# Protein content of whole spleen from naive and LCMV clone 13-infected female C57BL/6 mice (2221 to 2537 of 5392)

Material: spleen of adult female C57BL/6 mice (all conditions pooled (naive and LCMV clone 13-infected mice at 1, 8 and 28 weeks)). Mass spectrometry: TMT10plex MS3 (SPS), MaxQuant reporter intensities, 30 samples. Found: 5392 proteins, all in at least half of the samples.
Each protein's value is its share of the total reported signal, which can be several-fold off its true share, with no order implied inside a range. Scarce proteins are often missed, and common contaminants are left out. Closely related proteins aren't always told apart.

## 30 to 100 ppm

| gene | protein id |
| --- | --- |
| Aarsd1 | Q3THG9 |
| Abcd3 | P55096 |
| Acat2 | Q8CAY6 |
| Acot7 | Q91V12 |
| Acp1 | Q9D358 |
| Acp5 | Q05117 |
| Acp6 | Q8BP40 |
| Acss2 | Q9QXG4 |
| Actr1b | Q8R5C5 |
| Acyp1 | P56376 |
| Agpat3 | Q9D517 |
| Akr7a2 | Q8CG76 |
| Aldh3b1 | Q80VQ0 |
| Alg5 | Q9DB25 |
| Ampd2 | Q9DBT5 |
| Anapc5 | Q8BTZ4 |
| Ap1g2 | O88512 |
| Apaf1 | O88879 |
| Aqp1 | Q02013 |
| Aqr | Q8CFQ3 |
| Arfgap1 | Q9EPJ9 |
| Arfgap2 | Q99K28 |
| Arhgap27 | A2AB59 |
| Armc10 | Q9D0L7 |
| Armc8 | Q9DBR3 |
| Armt1 | A6H630 |
| Asap1 | Q9QWY8 |
| Ascc3 | E9PZJ8 |
| Ash2l | Q91X20 |
| Atad1 | Q9D5T0 |
| Ate1 | Q9Z2A5 |
| Atp6v0a1 | Q9Z1G4 |
| Atxn10 | P28658 |
| Atxn2l | Q7TQH0 |
| Bag5 | Q8CI32 |
| Banf1 | O54962 |
| Baz1a | O88379 |
| Becn1 | O88597 |
| Brd2 | Q7JJ13 |
| Bri3bp | Q8BXV2 |
| Brox | Q8K2Q7 |
| Bst2 | Q8R2Q8 |
| Carhsp1 | Q9CR86 |
| Cbfb | Q08024 |
| Cbl | P22682 |
| Ccdc25 | Q78PG9 |
| Ccdc6 | D3YZP9 |
| Cd200 | O54901 |
| Cd9 | P40240 |
| Cdk2 | P97377 |
| Cela1 | Q91X79 |
| Chd2 | E9PZM4 |
| Chmp1a | Q921W0 |
| Chtop | Q9CY57 |
| Clcc1 | Q99LI2 |
| Clec2d | Q91V08 |
| Clptm1 | Q8VBZ3 |
| Clpx | Q9JHS4 |
| Cnot3 | Q8K0V4 |
| Cnpy2 | Q9QXT0 |
| Cnpy3 | Q9DAU1 |
| Cope | O89079 |
| Copz1 | P61924 |
| Cox6b1 | P56391 |
| Cpsf3 | Q9QXK7 |
| Cr1l | Q64735 |
| Ctnnbl1 | Q9CWL8 |
| Cwc22 | Q8C5N3 |
| Cyp20a1 | Q8BKE6 |
| Dad1 | P61804 |
| Dclk1 | Q9JLM8 |
| Ddx27 | Q921N6 |
| Dhdh | Q9DBB8 |
| Dhrs11 | Q3U0B3 |
| Dhx36 | Q8VHK9 |
| Dido1 | Q8C9B9 |
| Dlgap4 | B1AZP2 |
| Dnajb1 | Q9QYJ3 |
| Dnajc11 | Q5U458 |
| Dnase2 | P56542 |
| Dnttip2 | Q8R2M2 |
| Dpm1 | O70152 |
| Dsp | E9Q557 |
| Dync1li2 | Q6PDL0 |
| Dynll2 | Q9D0M5 |
| Eif2b1 | Q99LC8 |
| Enpp4 | Q8BTJ4 |
| Ermp1 | Q3UVK0 |
| Ero1b | Q8R2E9 |
| Exoc2 | Q9D4H1 |
| Exoc5 | Q3TPX4 |
| Exosc5 | Q9CRA8 |
| Exosc8 | Q9D753 |
| Exosc9 | Q9JHI7 |
| Fam98b | Q80VD1 |
| Fbll1 | Q80WS3 |
| Fbln5 | Q9WVH9 |
| Fbxo22 | Q78JE5 |
| Fcgr2 | P08101 |
| Fhl3 | Q9R059 |
| Fkbp11 | Q9D1M7 |
| Flot1 | O08917 |
| Fmnl2 | A2APV2 |
| Fmr1 | P35922 |
| Galk2 | Q68FH4 |
| Gatm | Q9D964 |
| Gba1 | P17439 |
| Gdpd2 | Q9ESM6 |
| Gfm1 | Q8K0D5 |
| Ggh | Q9Z0L8 |
| Gimap5/Gimap3 | Q8BWF2 |
| Glipr2 | Q9CYL5 |
| Glrx5 | Q80Y14 |
| Gmpr2 | Q99L27 |
| Gnai3 | Q9DC51 |
| Gps1 | Q99LD4 |
| Gpx3 | P46412 |
| Gripap1 | Q8VD04 |
| Gsk3a | Q2NL51 |
| Gsk3b | Q9WV60 |
| Gtf2b | P62915 |
| Gtf2f1 | Q3THK3 |
| Hacd3 | Q8K2C9 |
| Hgs | Q99LI8 |
| Hnrnph2 | P70333 |
| Hpgd | Q8VCC1 |
| Hspa12a | Q8K0U4 |
| Ifi203 | O35368 |
| Ints1 | Q6P4S8 |
| Itga2 | Q62469 |
| Itga9 | B8JK39 |
| Kdm1a | Q6ZQ88 |
| Kpna3 | O35344 |
| Krt8 | P11679 |
| Kynu | Q9CXF0 |
| Lactb | Q9EP89 |
| Lactb2 | Q99KR3 |
| Lemd2 | Q6DVA0 |
| Lgals9 | O08573 |
| Lmf1 | Q3U3R4 |
| Lsm6 | P62313 |
| Luc7l | Q9CYI4 |
| Ly9 | Q01965 |
| Lzic | Q8K3C3 |
| Mad1l1 | Q9WTX8 |
| Manba | Q8K2I4 |
| Mapk9 | Q9WTU6 |
| Mapre2 | Q8R001 |
| Mbd2 | Q9Z2E1 |
| Mccc2 | Q3ULD5 |
| Metap1 | Q8BP48 |
| Mmp9 | P41245 |
| Morc3 | F7BJB9 |
| Mospd2 | Q9CWP6 |
| Mpi | Q924M7 |
| Mrps22 | Q9CXW2 |
| Msi2 | Q920Q6 |
| Mtch2 | Q791V5 |
| Mthfs | Q9D110 |
| Mtr | A6H5Y3 |
| Nat2 | P50295 |
| Naxe | Q8K4Z3 |
| Nbeal2 | Q6ZQA0 |
| Ncapd2 | Q8K2Z4 |
| Ncbp2 | Q9CQ49 |
| Ncln | Q8VCM8 |
| Ncstn | P57716 |
| Ndrg1 | Q62433 |
| Ndufb10 | Q9DCS9 |
| Ndufb3 | Q9CQZ6 |
| Ndufc2 | Q9CQ54 |
| Necap2 | Q9D1J1 |
| Nedd8 | P29595 |
| Nek9 | Q8K1R7 |
| Nelfb | Q8C4Y3 |
| Nelfe | P19426 |
| Ngly1 | Q9JI78 |
| Nqo1 | Q64669 |
| Nrbp1 | Q99J45 |
| Nup188 | Q6ZQH8 |
| Nup37 | Q9CWU9 |
| Nup50 | Q9JIH2 |
| Nup54 | Q8BTS4 |
| Nup85 | Q8R480 |
| Nup88 | Q8CEC0 |
| Nutf2 | P61971 |
| Nvl | Q9DBY8 |
| Osbpl8 | B9EJ86 |
| Ostc | Q78XF5 |
| Otulin | Q3UCV8 |
| P01799 | P01799 |
| P2rx4 | Q9JJX6 |
| Pacs1 | Q8K212 |
| Paf1 | Q8K2T8 |
| Pafah1b3 | Q61205 |
| Paox | Q8C0L6 |
| Parvg | Q9ERD8 |
| Pcbd2 | Q9CZL5 |
| Pcyt1a | P49586 |
| Pdcl3 | Q8BVF2 |
| Pdia5 | Q921X9 |
| Pdlim3 | O70209 |
| Pgam5 | Q8BX10 |
| Pgm3 | Q9CYR6 |
| Pgm5 | Q8BZF8 |
| Pgrmc1 | O55022 |
| Phf5a | P83870 |
| Pip4k2b | Q80XI4 |
| Pklr | P53657 |
| Plekha2 | Q9ERS5 |
| Plvap | Q91VC4 |
| Pmpcb | Q9CXT8 |
| Pnliprp1 | Q5BKQ4 |
| Polr2c | P97760 |
| Ppcs | Q8VDG5 |
| Ppie | Q9QZH3 |
| Ppig | A2AR02 |
| Ppp1r18 | Q8BQ30 |
| Ppp1r2 | Q9DCL8 |
| Ppp1r8 | Q8R3G1 |
| Ppp2r1b | Q7TNP2 |
| Ppp6r1 | Q7TSI3 |
| Prkd2 | Q8BZ03 |
| Prrc1 | Q3UPH1 |
| Prxl2a | Q9CYH2 |
| Prxl2b | Q9DB60 |
| Psmb6 | Q60692 |
| Psme3ip1 | Q91WE2 |
| Ptgr3 | Q8BGC4 |
| Ptk7 | Q8BKG3 |
| Ptms | Q9D0J8 |
| Ptpn12 | P35831 |
| Q3TQI7 | Q3TQI7 |
| Rab22a | P35285 |
| Rabgap1 | A2AWA9 |
| Rac2 | Q05144 |
| Rala | P63321 |
| Rasal3 | Q8C2K5 |
| Rbmx | Q9WV02 |
| Rcn2 | Q8BP92 |
| Rcor1 | Q8CFE3 |
| Rdh11 | Q9QYF1 |
| Ric8a | Q3TIR3 |
| Riox2 | Q8CD15 |
| Ripor2 | Q80U16 |
| Rmdn3 | Q3UJU9 |
| Rnf123 | Q5XPI3 |
| Rpia | P47968 |
| Rps6ka5 | Q8C050 |
| S100a4 | P07091 |
| Samd9l | Q69Z37 |
| Sdhc | Q9CZB0 |
| Seh1l | Q8R2U0 |
| Selenoh | Q3UQA7 |
| Sephs1 | Q8BH69 |
| Sgcd | P82347 |
| Sirt2 | Q8VDQ8 |
| Smap2 | Q7TN29 |
| Snap29 | Q9ERB0 |
| Spag7 | Q7TNE3 |
| Spata13 | Q5DU57 |
| Srp14 | P16254 |
| Srsf4 | Q8VE97 |
| Stard5 | Q9EPQ7 |
| Stat2 | Q9WVL2 |
| Stat5a | P42230 |
| Stim1 | P70302 |
| Sting1 | Q3TBT3 |
| Strip1 | Q8C079 |
| Strn3 | Q9ERG2 |
| Stx4 | P70452 |
| Syne1 | Q6ZWR6 |
| Tbca | P48428 |
| Tbk1 | Q9WUN2 |
| Tbl3 | Q8C4J7 |
| Thada | A8C756 |
| Thoc2 | B1AZI6 |
| Thy1 | P01831 |
| Tjp2 | Q9Z0U1 |
| Tma16 | Q9CR02 |
| Trappc3 | O55013 |
| Treml1 | Q8K558 |
| Trip10 | Q8CJ53 |
| Trir | Q9D735 |
| Trmt6 | Q8CE96 |
| Txndc12 | Q9CQU0 |
| Uba5 | Q8VE47 |
| Ube2f | Q9CY34 |
| Ube2j1 | Q9JJZ4 |
| Ube2l6 | Q9QZU9 |
| Ubr2 | Q6WKZ8 |
| Ufc1 | Q9CR09 |
| Unc13d | B2RUP2 |
| Unc45a | Q99KD5 |
| Usp8 | Q80U87 |
| Utp11 | Q9CZJ1 |
| Utp14a | Q640M1 |
| Utp15 | Q8C7V3 |
| Utp20 | Q5XG71 |
| Vps18 | Q8R307 |
| Vps26b | Q8C0E2 |
| Vps33a | Q9D2N9 |
| Vps33b | P59016 |
| Vta1 | Q9CR26 |
| Vwa8 | Q8CC88 |
| Wapl | Q65Z40 |
| Washc5 | Q8C2E7 |
| Wdr3 | Q8BHB4 |
| Wdr33 | Q8K4P0 |
| Wdr44 | Q6NVE8 |
| Wdr5 | P61965 |
| Wdr81 | Q5ND34 |
| Wdr82 | Q8BFQ4 |
| Wdr91 | Q7TMQ7 |
| Xab2 | Q9DCD2 |
| Zpr1 | Q62384 |
| Zranb2 | Q9R020 |